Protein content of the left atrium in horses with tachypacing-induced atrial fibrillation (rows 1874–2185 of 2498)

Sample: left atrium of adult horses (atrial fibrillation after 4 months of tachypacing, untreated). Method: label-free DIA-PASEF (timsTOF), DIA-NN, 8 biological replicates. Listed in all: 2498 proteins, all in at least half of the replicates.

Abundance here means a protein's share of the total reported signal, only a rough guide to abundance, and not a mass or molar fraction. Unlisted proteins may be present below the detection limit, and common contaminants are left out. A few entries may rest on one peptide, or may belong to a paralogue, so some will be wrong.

1874. EIF5: 28 ppm
1875. HEBP1: 28 ppm, detected in 5 of 8
1876. DTNA: 28 ppm
1877. KLC4: 27 ppm, detected in 7 of 8
1878. NPEPL1: 27 ppm, detected in 4 of 8
1879. ECPAS: 27 ppm, detected in 7 of 8
1880. IGF2R: 27 ppm, detected in 7 of 8
1881. VWF: 27 ppm, detected in 5 of 8
1882. UBAP2L: 27 ppm
1883. RRBP1: 27 ppm
1884. CBFB: 27 ppm
1885. AACS: 27 ppm
1886. SORBS3: 27 ppm, detected in 6 of 8
1887. AMPD2: 27 ppm
1888. RDH13: 27 ppm
1889. FKBP7: 27 ppm, detected in 7 of 8
1890. SDSL: 27 ppm, detected in 6 of 8
1891. ANKRD2: 27 ppm, detected in 7 of 8
1892. FKBP9: 27 ppm, detected in 5 of 8
1893. MAOA: 27 ppm, detected in 6 of 8
1894. LIMS1: 27 ppm
1895. ELAVL1: 27 ppm
1896. CFAP36: 27 ppm, detected in 7 of 8
1897. RPS24: 27 ppm, detected in 7 of 8
1898. RPS7: 27 ppm
1899. ELAC2: 27 ppm, detected in 7 of 8
1900. VTN: 27 ppm, detected in 5 of 8
1901. UBA6: 27 ppm
1902. TOLLIP: 26 ppm, detected in 7 of 8
1903. RPL32: 26 ppm, detected in 5 of 8
1904. ARMT1: 26 ppm
1905. GET4: 26 ppm, detected in 6 of 8
1906. MRRF: 26 ppm, detected in 6 of 8
1907. GLIPR2: 26 ppm, detected in 4 of 8
1908. SRSF6: 26 ppm, detected in 4 of 8
1909. TMPO: 26 ppm, detected in 6 of 8
1910. MRPL37: 26 ppm
1911. SNX1: 26 ppm
1912. GNAO1: 26 ppm
1913. L2HGDH: 26 ppm, detected in 7 of 8
1914. FHL3: 26 ppm, detected in 7 of 8
1915. SEPTIN10: 26 ppm
1916. TRIP10: 26 ppm
1917. PSMB6: 26 ppm
1918. DHODH: 26 ppm, detected in 5 of 8
1919. ADAL: 26 ppm, detected in 7 of 8
1920. DTD1: 26 ppm, detected in 7 of 8
1921. NEFL: 26 ppm, detected in 5 of 8
1922. TANC1: 26 ppm, detected in 7 of 8
1923. SEC31A: 26 ppm, detected in 6 of 8
1924. DDX3X: 26 ppm
1925. DENR: 26 ppm
1926. GABARAPL2: 26 ppm, detected in 6 of 8
1927. METAP1: 25 ppm, detected in 6 of 8
1928. BUB3: 25 ppm, detected in 7 of 8
1929. CBX5: 25 ppm
1930. USP15: 25 ppm
1931. CORO6: 25 ppm, detected in 6 of 8
1932. CDH23: 25 ppm, detected in 5 of 8
1933. CKAP4: 25 ppm
1934. MRPL32: 25 ppm, detected in 7 of 8
1935. SERPINA7: 25 ppm, detected in 7 of 8
1936. LIMS2: 25 ppm, detected in 7 of 8
1937. ERC2: 25 ppm, detected in 6 of 8
1938. PRKAG2: 25 ppm, detected in 6 of 8
1939. PC: 25 ppm, detected in 6 of 8
1940. KLHL31: 25 ppm, detected in 7 of 8
1941. HSPA12B: 25 ppm, detected in 7 of 8
1942. GTPBP3: 25 ppm
1943. SLC25A10: 25 ppm, detected in 7 of 8
1944. BANF1: 25 ppm, detected in 6 of 8
1945. EIF4EBP2: 24 ppm
1946. LCMT1: 24 ppm, detected in 7 of 8
1947. SDCBP: 24 ppm, detected in 6 of 8
1948. OTUB1: 24 ppm, detected in 7 of 8
1949. PDIA5: 24 ppm, detected in 6 of 8
1950. EIF2B3: 24 ppm, detected in 5 of 8
1951. DTYMK: 24 ppm, detected in 6 of 8
1952. RAB10: 24 ppm
1953. HABP2: 24 ppm, detected in 6 of 8
1954. COQ10B: 24 ppm, detected in 7 of 8
1955. CREG1: 24 ppm, detected in 6 of 8
1956. SRRT: 24 ppm, detected in 5 of 8
1957. ERBB3: 24 ppm, detected in 5 of 8
1958. CCDC50: 24 ppm
1959. SCFD2: 24 ppm, detected in 7 of 8
1960. PCBP2: 24 ppm, detected in 7 of 8
1961. DCTN4: 24 ppm, detected in 7 of 8
1962. FUBP3: 24 ppm
1963. RNASET2: 24 ppm, detected in 7 of 8
1964. GRIPAP1: 24 ppm, detected in 7 of 8
1965. LNPEP: 24 ppm, detected in 7 of 8
1966. ILVBL: 24 ppm, detected in 7 of 8
1967. BCLAF3: 24 ppm, detected in 5 of 8
1968. F10: 24 ppm, detected in 5 of 8
1969. YWHAB: 24 ppm
1970. CLTA: 24 ppm, detected in 7 of 8
1971. SNAP23: 24 ppm, detected in 7 of 8
1972. OBSCN: 24 ppm
1973. THA1: 24 ppm
1974. TNIK: 24 ppm, detected in 7 of 8
1975. CYGB: 24 ppm, detected in 6 of 8
1976. THYN1: 24 ppm, detected in 7 of 8
1977. C8B: 24 ppm, detected in 7 of 8
1978. HDGFL3: 23 ppm
1979. SERPINA3: 23 ppm, detected in 7 of 8
1980. DCPS: 23 ppm, detected in 6 of 8
1981. PI16: 23 ppm, detected in 6 of 8
1982. CLPB: 23 ppm, detected in 7 of 8
1983. UBXN10: 23 ppm, detected in 7 of 8
1984. HCFC1: 23 ppm
1985. GFPT1: 23 ppm, detected in 6 of 8
1986. SAR1B: 23 ppm, detected in 4 of 8
1987. NPM1: 23 ppm, detected in 7 of 8
1988. CLINT1: 23 ppm
1989. MGLL: 23 ppm, detected in 6 of 8
1990. RRAGC: 23 ppm, detected in 7 of 8
1991. PAPLN: 23 ppm
1992. CCDC91: 23 ppm, detected in 5 of 8
1993. GNPDA1: 23 ppm
1994. MTFP1: 23 ppm, detected in 5 of 8
1995. C1H15orf40: 23 ppm, detected in 7 of 8
1996. STAMBP: 23 ppm, detected in 5 of 8
1997. PSMB10: 23 ppm, detected in 6 of 8
1998. MT-CO1: 23 ppm, detected in 4 of 8
1999. MFN2: 23 ppm, detected in 7 of 8
2000. ACTR10: 23 ppm
2001. LMAN2: 23 ppm, detected in 7 of 8
2002. NMT1: 23 ppm, detected in 7 of 8
2003. APOC3: 23 ppm, detected in 7 of 8
2004. EIF3L: 23 ppm, detected in 6 of 8
2005. ABCA8: 23 ppm, detected in 7 of 8
2006. RABEP1: 22 ppm
2007. TES: 22 ppm, detected in 6 of 8
2008. MTR: 22 ppm
2009. PTBP1: 22 ppm, detected in 6 of 8
2010. RAB21: 22 ppm, detected in 7 of 8
2011. RO60: 22 ppm, detected in 7 of 8
2012. TMX2: 22 ppm, detected in 6 of 8
2013. PLBD1: 22 ppm, detected in 7 of 8
2014. LOC100060815 Sushi domain-containing protein: 22 ppm, detected in 5 of 8
2015. IMPACT: 22 ppm, detected in 5 of 8
2016. TECRL: 22 ppm, detected in 6 of 8
2017. RAB12: 22 ppm, detected in 7 of 8
2018. SLAIN2: 22 ppm
2019. CLK2: 22 ppm
2020. SLC44A1: 22 ppm, detected in 6 of 8
2021. FBXO30: 22 ppm, detected in 7 of 8
2022. SCRN3: 22 ppm
2023. AIP: 22 ppm, detected in 6 of 8
2024. TTC1: 22 ppm, detected in 6 of 8
2025. CD248: 22 ppm, detected in 7 of 8
2026. MGAM: 22 ppm, detected in 5 of 8
2027. CTNNA1: 22 ppm
2028. MRPS30: 22 ppm, detected in 5 of 8
2029. MVK: 22 ppm
2030. EIF2B5: 22 ppm, detected in 4 of 8
2031. SF3B2: 21 ppm
2032. LOC100065586: 21 ppm, detected in 5 of 8
2033. SLK: 21 ppm, detected in 6 of 8
2034. STARD10: 21 ppm, detected in 5 of 8
2035. RPS23: 21 ppm, detected in 7 of 8
2036. EIF4G1: 21 ppm, detected in 6 of 8
2037. UBE2M: 21 ppm, detected in 6 of 8
2038. EIF4A1: 21 ppm, detected in 6 of 8
2039. EIF3H: 21 ppm
2040. SPAG9: 21 ppm
2041. TRMT61B: 21 ppm
2042. CD14: 21 ppm, detected in 5 of 8
2043. NAPA: 21 ppm, detected in 7 of 8
2044. PRKG1: 21 ppm, detected in 5 of 8
2045. NEK9: 21 ppm, detected in 6 of 8
2046. HK2: 21 ppm, detected in 6 of 8
2047. SNX5: 21 ppm, detected in 6 of 8
2048. ARHGEF12: 21 ppm, detected in 6 of 8
2049. PROCR: 21 ppm, detected in 5 of 8
2050. SRM: 21 ppm, detected in 7 of 8
2051. SNX3: 21 ppm, detected in 5 of 8
2052. PFDN6: 21 ppm, detected in 5 of 8
2053. CCDC43: 21 ppm
2054. CSPG4: 21 ppm, detected in 7 of 8
2055. KLC1: 21 ppm, detected in 7 of 8
2056. ANP32E: 21 ppm, detected in 7 of 8
2057. SPR: 21 ppm, detected in 5 of 8
2058. ITGA1: 21 ppm, detected in 4 of 8
2059. SELENOO: 21 ppm, detected in 7 of 8
2060. LIAS: 21 ppm, detected in 6 of 8
2061. RAB18: 20 ppm, detected in 7 of 8
2062. COL1A2: 20 ppm, detected in 7 of 8
2063. CRYM: 20 ppm
2064. RTRAF: 20 ppm, detected in 6 of 8
2065. RAB5B: 20 ppm, detected in 7 of 8
2066. DPP8: 20 ppm, detected in 6 of 8
2067. AKT1: 20 ppm, detected in 7 of 8
2068. SPARCL1: 20 ppm, detected in 6 of 8
2069. NUDCD3: 20 ppm, detected in 6 of 8
2070. RPS6KB1: 20 ppm, detected in 6 of 8
2071. MRPL18: 20 ppm, detected in 7 of 8
2072. SOCS2: 20 ppm, detected in 5 of 8
2073. USP4: 20 ppm, detected in 7 of 8
2074. MRPS18A: 20 ppm, detected in 6 of 8
2075. ACTR3B: 20 ppm, detected in 6 of 8
2076. LYPLAL1: 20 ppm, detected in 6 of 8
2077. PARS2: 20 ppm, detected in 7 of 8
2078. RAP1GDS1: 20 ppm, detected in 7 of 8
2079. TRIP6: 20 ppm, detected in 6 of 8
2080. GRSF1: 20 ppm, detected in 5 of 8
2081. INMT: 20 ppm, detected in 5 of 8
2082. LYRM9: 20 ppm, detected in 7 of 8
2083. BABAM2: 20 ppm, detected in 5 of 8
2084. LOC105761007: 19 ppm, detected in 5 of 8
2085. COLGALT1: 19 ppm, detected in 6 of 8
2086. GNL1: 19 ppm, detected in 7 of 8
2087. STOML3: 19 ppm, detected in 5 of 8
2088. MAP7D1: 19 ppm, detected in 7 of 8
2089. LACTB: 19 ppm, detected in 7 of 8
2090. POR: 19 ppm, detected in 7 of 8
2091. REELD1: 19 ppm, detected in 7 of 8
2092. MRC2: 19 ppm
2093. OARD1: 19 ppm
2094. NEXN: 19 ppm, detected in 6 of 8
2095. DBN1: 19 ppm, detected in 7 of 8
2096. UBQLN1: 19 ppm, detected in 7 of 8
2097. UBAC1: 19 ppm, detected in 4 of 8
2098. SHANK3: 19 ppm, detected in 7 of 8
2099. LYZ: 19 ppm, detected in 5 of 8
2100. SQOR: 19 ppm
2101. CSRP2: 19 ppm, detected in 7 of 8
2102. UBE2O: 19 ppm, detected in 5 of 8
2103. SUB1: 19 ppm, detected in 6 of 8
2104. GON7: 19 ppm, detected in 7 of 8
2105. DIP2C: 19 ppm, detected in 7 of 8
2106. RPL35: 19 ppm, detected in 6 of 8
2107. OXA1L: 19 ppm, detected in 7 of 8
2108. FTMT: 19 ppm, detected in 6 of 8
2109. NME1: 19 ppm, detected in 7 of 8
2110. JPH2: 19 ppm, detected in 5 of 8
2111. HRC: 18 ppm, detected in 6 of 8
2112. CARHSP1: 18 ppm, detected in 5 of 8
2113. GJA1: 18 ppm, detected in 6 of 8
2114. HMOX2: 18 ppm, detected in 7 of 8
2115. GOLGA4: 18 ppm, detected in 4 of 8
2116. EMC3: 18 ppm, detected in 5 of 8
2117. IFIT5: 18 ppm, detected in 6 of 8
2118. PKP2: 18 ppm
2119. LYPLA2: 18 ppm, detected in 7 of 8
2120. PTGES3L: 18 ppm, detected in 5 of 8
2121. ZFAND6: 18 ppm, detected in 6 of 8
2122. PTRHD1: 18 ppm, detected in 6 of 8
2123. BST1: 18 ppm, detected in 4 of 8
2124. CHL1: 18 ppm, detected in 5 of 8
2125. IGFBP3: 18 ppm, detected in 6 of 8
2126. PTK2: 18 ppm, detected in 6 of 8
2127. WDR44: 18 ppm
2128. PLXNB2: 18 ppm, detected in 7 of 8
2129. RPS6KA3: 18 ppm, detected in 5 of 8
2130. ACTG2: 18 ppm, detected in 5 of 8
2131. SORT1: 18 ppm
2132. NSDHL: 18 ppm, detected in 6 of 8
2133. ARHGAP27: 18 ppm, detected in 4 of 8
2134. CALCOCO2: 18 ppm, detected in 7 of 8
2135. HBS1L: 18 ppm, detected in 7 of 8
2136. PYM1: 18 ppm, detected in 7 of 8
2137. CYP1A1: 18 ppm, detected in 4 of 8
2138. MAP3K20: 18 ppm, detected in 6 of 8
2139. HSPA4L: 17 ppm, detected in 6 of 8
2140. RPLP1: 17 ppm, detected in 7 of 8
2141. PPP2R3B: 17 ppm, detected in 6 of 8
2142. ACSS2: 17 ppm, detected in 7 of 8
2143. RRAS2: 17 ppm, detected in 7 of 8
2144. FBXO40: 17 ppm, detected in 5 of 8
2145. KANSL1: 17 ppm, detected in 6 of 8
2146. SIAE: 17 ppm, detected in 6 of 8
2147. FBP1: 17 ppm, detected in 4 of 8
2148. PRMT1: 17 ppm, detected in 7 of 8
2149. SBSPON: 17 ppm, detected in 7 of 8
2150. NADSYN1: 17 ppm, detected in 6 of 8
2151. FUNDC2: 17 ppm, detected in 6 of 8
2152. CDC37L1: 17 ppm, detected in 7 of 8
2153. TCEA1: 17 ppm, detected in 6 of 8
2154. SWAP70: 17 ppm, detected in 5 of 8
2155. CHCHD6: 17 ppm, detected in 6 of 8
2156. OBSL1: 17 ppm, detected in 7 of 8
2157. AMPD3: 17 ppm, detected in 6 of 8
2158. CDK5: 17 ppm, detected in 6 of 8
2159. MLYCD: 17 ppm, detected in 7 of 8
2160. RDH14: 17 ppm, detected in 6 of 8
2161. FUOM: 17 ppm, detected in 5 of 8
2162. MRPL33: 16 ppm, detected in 6 of 8
2163. RAB3A: 16 ppm, detected in 7 of 8
2164. NIF3L1: 16 ppm, detected in 6 of 8
2165. GRPEL1: 16 ppm, detected in 7 of 8
2166. TRA2A: 16 ppm, detected in 6 of 8
2167. SEPTIN5: 16 ppm, detected in 4 of 8
2168. CHD6: 16 ppm, detected in 7 of 8
2169. MTX1: 16 ppm, detected in 6 of 8
2170. HGS: 16 ppm, detected in 6 of 8
2171. LOC100073089: 16 ppm, detected in 4 of 8
2172. PPP1R1A: 16 ppm
2173. TH: 16 ppm, detected in 6 of 8
2174. ZBTB8OS: 16 ppm, detected in 6 of 8
2175. CSAD: 16 ppm, detected in 5 of 8
2176. DNAJC2: 16 ppm, detected in 6 of 8
2177. LIMD1: 16 ppm, detected in 6 of 8
2178. MRPL48: 16 ppm, detected in 6 of 8
2179. THEM4: 16 ppm, detected in 7 of 8
2180. PLCB3: 16 ppm, detected in 5 of 8
2181. SCO2: 16 ppm, detected in 6 of 8
2182. FBLIM1: 16 ppm, detected in 5 of 8
2183. PSMB9: 16 ppm, detected in 6 of 8
2184. ZNF592: 16 ppm, detected in 5 of 8
2185. ADO: 16 ppm, detected in 4 of 8